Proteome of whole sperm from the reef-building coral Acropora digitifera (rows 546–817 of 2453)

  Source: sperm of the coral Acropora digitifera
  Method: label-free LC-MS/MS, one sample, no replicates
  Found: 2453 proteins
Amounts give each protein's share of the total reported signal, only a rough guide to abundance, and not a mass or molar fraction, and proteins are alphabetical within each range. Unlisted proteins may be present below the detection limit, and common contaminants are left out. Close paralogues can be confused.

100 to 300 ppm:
proteasome subunit beta type-5-like isoform X1 (XP_015747181.1); proteasome subunit beta type-5-like isoform X2 (XP_015747189.1); coiled-coil domain-containing protein 65-like (XP_015747409.1); aldehyde dehydrogenase family 9 member A1-A-like isoform X1 (XP_015747534.1); aldehyde dehydrogenase family 9 member A1-A-like isoform X2 (XP_015747536.1); aldehyde dehydrogenase, mitochondrial-like (XP_015747877.1); nucleoside diphosphate kinase homolog 5-like (XP_015748137.1); EF-hand calcium-binding domain-containing protein 1-like (XP_015748784.1).
putative glycerol kinase 3 (XP_015748937.1); glutathione reductase-like (XP_015749317.1); probable enoyl-CoA hydratase echA8, partial (XP_015750492.1); sorcin-like (XP_015750990.1); ras-related protein Rab-7a-like (XP_015751100.1); ADP-ribosylation factor-like protein 8B-A (XP_015751201.1); uncharacterized protein C15orf26 homolog (XP_015751373.1); dynein heavy chain 7, axonemal-like (XP_015752738.1).
coiled-coil domain-containing protein 40-like (XP_015752851.1); uncharacterized protein LOC107333078 (XP_015753325.1); acylpyruvase FAHD1, mitochondrial-like (XP_015753488.1); cGMP-gated cation channel alpha-1-like (XP_015753540.1); dynein light chain 4, axonemal-like (XP_015753787.1); Bardet-Biedl syndrome 1 protein-like isoform X1 (XP_015754252.1); Bardet-Biedl syndrome 1 protein-like isoform X2 (XP_015754253.1); thioredoxin, mitochondrial-like isoform X1 (XP_015754559.1).
thioredoxin, mitochondrial-like isoform X2 (XP_015754560.1); thioredoxin, mitochondrial-like isoform X3 (XP_015754561.1); thioredoxin, mitochondrial-like isoform X3 (XP_015754562.1); intraflagellar transport protein 172 homolog (XP_015754892.1); aflatoxin B1 aldehyde reductase member 4-like (XP_015754961.1); sterile alpha motif domain-containing protein 15-like isoform X1 (XP_015754990.1); sterile alpha motif domain-containing protein 15-like isoform X2 (XP_015754991.1); LOW QUALITY PROTEIN: WD repeat-containing protein 19-like (XP_015755553.1).
UV excision repair protein RAD23 homolog A-like (XP_015755632.1); 14-3-3 protein zeta/delta-like isoform X2 (XP_015755887.1); syntaxin-binding protein 1-like (XP_015756268.1); uncharacterized protein LOC107336058 (XP_015756605.1); apoptosis-inducing factor 2-like (XP_015756689.1); probable enoyl-CoA hydratase (XP_015757323.1); uncharacterized protein LOC107337099 (XP_015757704.1); 4-hydroxybutyrate coenzyme A transferase-like (XP_015758401.1).
slit homolog 1 protein-like isoform X3 (XP_015758430.1); proteasome subunit alpha type-1-like (XP_015758675.1); adenylate kinase 7-like (XP_015758848.1); alcohol dehydrogenase (XP_015759024.1); alpha-enolase-like (XP_015759198.1); dual specificity tyrosine-phosphorylation-regulated kinase 2-like (XP_015759397.1); protein FAM183B-like (XP_015759695.1); GTP-binding protein ypt2-like (XP_015760144.1).
choline transporter-like protein 4 (XP_015760153.1); LOW QUALITY PROTEIN: leucine-rich repeat and guanylate kinase domain-containing protein-like (XP_015760548.1); clusterin-associated protein 1-like (XP_015760820.1); uncharacterized protein C7orf62 homolog isoform X1 (XP_015760821.1); uncharacterized protein C7orf62 homolog isoform X2 (XP_015760822.1); LOW QUALITY PROTEIN: intraflagellar transport protein 122 homolog (XP_015760949.1); sphingolipid C9-methyltransferase-like (XP_015760992.1); transketolase-like isoform X1 (XP_015761019.1).
transketolase-like isoform X2 (XP_015761020.1); protein NipSnap homolog (XP_015761213.1); uncharacterized protein LOC107340375 (XP_015761215.1); nuclear pore complex protein Nup93-like (XP_015761471.1); LOW QUALITY PROTEIN: S-phase kinase-associated protein 1-like (XP_015761771.1); uncharacterized protein C4orf22 homolog (XP_015761793.1); testis-specific serine/threonine-protein kinase 3-like (XP_015761883.1); uncharacterized protein LOC107341760 (XP_015762707.1).
uncharacterized protein LOC107341870 (XP_015762834.1); 17-beta-hydroxysteroid dehydrogenase 14-like (XP_015763800.1); serine/threonine-protein kinase 31-like (XP_015764044.1); calmodulin-like (XP_015764688.1); universal stress protein Slr1101-like (XP_015764711.1); uncharacterized protein LOC107344837 isoform X1 (XP_015766013.1); erythrocyte band 7 integral membrane protein-like (XP_015766064.1); 5'-methylthioadenosine/S-adenosylhomocysteine nucleosidase-like isoform X1 (XP_015766621.1).
5'-methylthioadenosine/S-adenosylhomocysteine nucleosidase-like isoform X2 (XP_015766622.1); 5'-methylthioadenosine/S-adenosylhomocysteine nucleosidase-like isoform X9 (XP_015766630.1); dynein intermediate chain 2, ciliary-like (XP_015767196.1); leucine-rich repeat-containing protein 51-like (XP_015767621.1); leucine-rich repeat-containing protein 23-like (XP_015767739.1); 6-phosphogluconate dehydrogenase, decarboxylating-like (XP_015767744.1); leucine-rich repeat-containing protein 23-like isoform X2 (XP_015767775.1); ADP-ribosylation factor-like protein 3 (XP_015769296.1).
intraflagellar transport protein 88 homolog (XP_015769439.1); serine/threonine-protein kinase NIM1-like (XP_015769508.1); calcyphosin-like protein, partial (XP_015769989.1); lymphoid-restricted membrane protein-like (XP_015771464.1); coiled-coil domain-containing protein 96-like (XP_015771764.1); hydroxyacid-oxoacid transhydrogenase, mitochondrial-like (XP_015771800.1); monoglyceride lipase-like (XP_015771963.1); cAMP and cAMP-inhibited cGMP 3',5'-cyclic phosphodiesterase 10A-like (XP_015772122.1).
ADP-ribosylation factor-like protein 6 (XP_015772214.1); glutathione reductase-like, partial (XP_015772851.1); cytosolic isocitrate dehydrogenase (XP_015773574.1); serine--tRNA ligase, cytoplasmic-like (XP_015773621.1); uncharacterized protein LOC107352158 (XP_015773990.1); vacuolar protein sorting-associated protein 4B-like, partial (XP_015774023.1); uncharacterized protein LOC107352803 (XP_015774601.1); UTP--glucose-1-phosphate uridylyltransferase-like isoform X1 (XP_015774769.1).
UTP--glucose-1-phosphate uridylyltransferase-like isoform X2 (XP_015774770.1); UTP--glucose-1-phosphate uridylyltransferase-like isoform X3 (XP_015774771.1); malectin-A-like (XP_015775320.1); puromycin-sensitive aminopeptidase-like (XP_015776612.1); D-3-phosphoglycerate dehydrogenase-like (XP_015776668.1); 2,3-bisphosphoglycerate-independent phosphoglycerate mutase-like (XP_015776777.1); endophilin-B2-like (XP_015776837.1); tricarboxylate transport protein, mitochondrial-like (XP_015777003.1).
nuclear pore complex protein Nup155-like (XP_015777297.1); proteasome activator complex subunit 4-like (XP_015777603.1); solute carrier family 12 member 5-like (XP_015777803.1); cilia- and flagella-associated protein 70-like, partial (XP_015777897.1); coiled-coil domain-containing protein 42 homolog (XP_015777977.1); pyruvate dehydrogenase E1 component subunit beta, mitochondrial-like (XP_015777999.1); uncharacterized protein LOC107355996 (XP_015778103.1); serine/threonine-protein phosphatase PP1-1-like (XP_015778579.1).
ubiquinone biosynthesis monooxygenase COQ6, mitochondrial-like (XP_015778771.1); mitochondrial substrate carrier family protein G-like (XP_015779005.1); choline transporter-like protein 4 (XP_015779658.1); dynein heavy chain 5, axonemal-like (XP_015780419.1); intraflagellar transport protein 81 homolog (XP_015780913.1).

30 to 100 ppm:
NADH dehydrogenase subunit 5 (mitochondrion) (AGY60860.1); NADH dehydrogenase subunit 1 (mitochondrion) (AGY60861.1); NADH dehydrogenase subunit 2 (mitochondrion) (AGY60863.1); NADH dehydrogenase subunit 6 (mitochondrion) (AGY60864.1); intraflagellar transport protein 57 homolog (XP_015747564.1); dehydrogenase/reductase SDR family member 12-like (XP_015747737.1); glutamine synthetase-like (XP_015747763.1); glutamine synthetase-like (XP_015747764.1); alpha-soluble NSF attachment protein-like (XP_015748138.1); NADH dehydrogenase [ubiquinone] 1 alpha subcomplex subunit 11-like (XP_015748258.1); S-formylglutathione hydrolase-like (XP_015748864.1); thioredoxin-like protein 1 (XP_015749595.1); intraflagellar transport protein 25 homolog (XP_015750018.1); LOW QUALITY PROTEIN: cilia- and flagella-associated protein 74-like, partial (XP_015750091.1); POC1 centriolar protein homolog B-like (XP_015750276.1); universal stress protein Slr1101-like (XP_015750311.1); proteasome subunit alpha type-5-like (XP_015750429.1); ras-related protein Rap-2a-like (XP_015750732.1); actin-related protein 3-like (XP_015750749.1).
26S proteasome non-ATPase regulatory subunit 11-like (XP_015750865.1); small glutamine-rich tetratricopeptide repeat-containing protein alpha-like (XP_015750950.1); LIM and SH3 domain protein 1-like (XP_015751048.1); calcium uptake protein 3, mitochondrial-like (XP_015751131.1); testis, prostate and placenta-expressed protein-like (XP_015751652.1); radial spoke head 10 homolog B-like (XP_015751731.1); methylcrotonoyl-CoA carboxylase beta chain, mitochondrial-like (XP_015751787.1); actin-15B (XP_015751952.1); argininosuccinate lyase-like (XP_015752008.1); proteasome activator complex subunit 3-like (XP_015752209.1); ATPase family AAA domain-containing protein 3-B-like (XP_015752312.1); uncharacterized protein LOC107332383 (XP_015752602.1); intraflagellar transport protein 46 homolog (XP_015752635.1); intraflagellar transport protein 74 homolog (XP_015752644.1); uncharacterized protein LOC107332659 (XP_015752881.1); proteasome subunit beta type-7-like (XP_015753168.1); growth hormone-inducible transmembrane protein-like, partial (XP_015753288.1); heat shock cognate 71 kDa protein-like (XP_015753655.1); 26S proteasome non-ATPase regulatory subunit 12-like (XP_015753789.1).
uncharacterized protein LOC107333504 isoform X2 (XP_015753814.1); EF-hand calcium-binding domain-containing protein 2-like (XP_015754025.1); ras-related protein Rab-6A-like isoform X1 (XP_015754160.1); GMP synthase [glutamine-hydrolyzing]-like (XP_015754195.1); adhesion G protein-coupled receptor E2-like (XP_015754217.1); phospholipid-transporting ATPase ID-like (XP_015754582.1); asparagine--tRNA ligase, cytoplasmic-like (XP_015755191.1); intraflagellar transport protein 27 homolog (XP_015755358.1); uncharacterized protein LOC107335064 (XP_015755528.1); intraflagellar transport protein 25 homolog isoform X1 (XP_015755679.1); intraflagellar transport protein 25 homolog isoform X2 (XP_015755680.1); uncharacterized WD repeat-containing protein alr3466-like (XP_015755737.1); oxygen-dependent coproporphyrinogen-III oxidase-like (XP_015755816.1); latent-transforming growth factor beta-binding protein 2-like (XP_015756447.1); fibulin-1-like (XP_015756450.1); basal body-orientation factor 1-like (XP_015756974.1); fibropellin-1-like (XP_015757662.1); C-1-tetrahydrofolate synthase, cytoplasmic-like (XP_015757845.1); fibronectin type 3 and ankyrin repeat domains protein 1-like (XP_015757945.1).
kinesin-like protein FLA10 isoform X2 (XP_015758049.1); kinesin-like protein FLA10 isoform X3 (XP_015758051.1); uncharacterized protein LOC107338096 (XP_015758820.1); malonyl-CoA decarboxylase, mitochondrial-like (XP_015759128.1); plasma membrane calcium-transporting ATPase 3-like isoform X1 (XP_015760795.1); betaine--homocysteine S-methyltransferase 1-like (XP_015760872.1); proteasome subunit alpha type-5-like (XP_015760944.1); nuclear pore glycoprotein p62-like, partial (XP_015761078.1); 26S proteasome non-ATPase regulatory subunit 1-like (XP_015761098.1); uncharacterized protein C17orf98-like, partial (XP_015761375.1); sulfide:quinone oxidoreductase, mitochondrial-like (XP_015761652.1); MICOS complex subunit Mic19-like (XP_015761849.1); anion exchange protein 3-like (XP_015761926.1); uncharacterized protein LOC107341758 (XP_015762705.1); choline dehydrogenase, mitochondrial-like (XP_015762929.1); glutathionyl-hydroquinone reductase YqjG-like (XP_015763372.1); cullin-associated NEDD8-dissociated protein 1-like (XP_015763463.1); heat shock protein HSP 90-alpha-like (XP_015763591.1); uncharacterized protein LOC107342610 (XP_015763597.1).
WD repeat-containing protein 93-like (XP_015763939.1); mitochondrial import inner membrane translocase subunit TIM44-like (XP_015763941.1); uncharacterized protein LOC107343146 (XP_015764198.1); ras-related protein Rap-2a-like (XP_015764298.1); glycerol-3-phosphate dehydrogenase, mitochondrial-like (XP_015764879.1); ubiquitin-conjugating enzyme E2 R2-like (XP_015765204.1); Bardet-Biedl syndrome 2 protein homolog (XP_015765300.1); uncharacterized protein LOC107344204 (XP_015765333.1); uncharacterized protein LOC107344618 (XP_015765794.1); probable Xaa-Pro aminopeptidase 3 isoform X1 (XP_015765965.1); tetraspanin-4-like (XP_015766319.1); radial spoke head 1 homolog (XP_015766432.1); LOW QUALITY PROTEIN: propionyl-CoA carboxylase alpha chain, mitochondrial-like (XP_015766468.1); translationally-controlled tumor protein homolog (XP_015766473.1); prostaglandin E synthase 2-like (XP_015767377.1); E3 ubiquitin-protein ligase HUWE1-like (XP_015767939.1); armadillo repeat-containing protein 3-like (XP_015768320.1); thioredoxin domain-containing protein 3 homolog (XP_015768335.1); uncharacterized protein LOC107347277 (XP_015768663.1).
valacyclovir hydrolase-like (XP_015768695.1); uncharacterized protein LOC107347608 isoform X1 (XP_015769058.1); protein dispatched homolog 1-like (XP_015769199.1); uncharacterized protein LOC107347831 (XP_015769290.1); T-complex protein 1 subunit theta-like (XP_015769504.1); NADH dehydrogenase [ubiquinone] 1 alpha subcomplex assembly factor 4-like (XP_015769529.1); importin subunit beta-1-like (XP_015769581.1); cytosolic non-specific dipeptidase-like (XP_015769627.1); myotrophin-like (XP_015769629.1); alpha-aminoadipic semialdehyde dehydrogenase-like (XP_015769754.1); fructose-1,6-bisphosphatase 1-like (XP_015769755.1); protein DBF4 homolog B-like (XP_015769944.1); exportin-7-like (XP_015769951.1); phospholipid-transporting ATPase IA-like (XP_015770246.1); uncharacterized protein LOC107348715 (XP_015770262.1); ribose-phosphate pyrophosphokinase 2-like (XP_015770283.1); bleomycin hydrolase-like (XP_015771105.1); serine/threonine-protein phosphatase PP1-beta catalytic subunit-like (XP_015771303.1); 3-hydroxybutyrate dehydrogenase type 2-like (XP_015771395.1).
succinyl-CoA ligase (XP_015771967.1); uncharacterized protein LOC107350475 (XP_015772186.1); prolyl endopeptidase-like (XP_015772690.1); uncharacterized protein LOC107351106 (XP_015772855.1); kinesin-like protein KIF28P (XP_015773376.1); uncharacterized protein LOC107351928 (XP_015773716.1); mitochondrial import receptor subunit TOM40 homolog (XP_015773859.1); Bardet-Biedl syndrome 7 protein homolog (XP_015773927.1); T-complex protein 1 subunit gamma-like (XP_015774094.1); uncharacterized protein LOC107352348 (XP_015774173.1); peptidyl-prolyl cis-trans isomerase B-like (XP_015774245.1); LOW QUALITY PROTEIN: proto-oncogene vav-like (XP_015774454.1); leucine-rich repeat-containing protein 73-like (XP_015774538.1); leucine-rich repeat-containing protein 71-like (XP_015774672.1); FMN-dependent NADH-azoreductase-like (XP_015775048.1); NADH dehydrogenase [ubiquinone] iron-sulfur protein 4, mitochondrial-like (XP_015775183.1); uncharacterized protein LOC107354043 (XP_015775928.1); retinol dehydrogenase 3-like isoform X1 (XP_015776114.1); retinol dehydrogenase 3-like isoform X2 (XP_015776115.1).
retinol dehydrogenase 3-like isoform X3 (XP_015776116.1); retinol dehydrogenase 3-like isoform X3 (XP_015776118.1); uncharacterized protein LOC107354230 (XP_015776171.1); LOW QUALITY PROTEIN: WASH complex subunit strumpellin-like (XP_015776387.1); intraflagellar transport protein 57 homolog (XP_015776921.1); 39S ribosomal protein L12, mitochondrial-like (XP_015776983.1); dihydropteridine reductase-like (XP_015777460.1); sodium channel and clathrin linker 1-like (XP_015777483.1); delta-1-pyrroline-5-carboxylate synthase-like (XP_015777623.1); DELTA-actitoxin-Ate1a-like (XP_015778148.1); intraflagellar transport protein 140 homolog (XP_015778217.1); tetratricopeptide repeat protein 30A-like (XP_015778261.1); LOW QUALITY PROTEIN: uncharacterized protein C1orf228 homolog (XP_015778282.1); exocyst complex component 2-like (XP_015778881.1); LOW QUALITY PROTEIN: cytoplasmic dynein 2 heavy chain 1-like (XP_015778957.1); twinfilin-1-like, partial (XP_015779755.1); 26S protease regulatory subunit 4 (XP_015780035.1); myosin-11-like (XP_015780193.1); NADH dehydrogenase subunit 5 (mitochondrion) (YP_008815465.1).
NADH dehydrogenase subunit 1 (mitochondrion) (YP_008815466.1); NADH dehydrogenase subunit 2 (mitochondrion) (YP_008815468.1); NADH dehydrogenase subunit 6 (mitochondrion) (YP_008815469.1).